## LOC103652771, Dirigent protein, Zea mays

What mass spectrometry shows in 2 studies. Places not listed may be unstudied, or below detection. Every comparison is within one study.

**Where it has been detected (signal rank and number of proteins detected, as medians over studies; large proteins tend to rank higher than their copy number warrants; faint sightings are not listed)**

• root (Zea mays with Herbaspirillum seropedicae)  #400 of 1000 (1 study)
• root  #1300 of 5200 (1 study)

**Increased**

• Herbaspirillum seropedicae HRC54 inoculation vs uninoculated, in roots of maize seedlings (var. Dekalb 7815) grown in CaCl2 solution: 1.6-fold (n=3)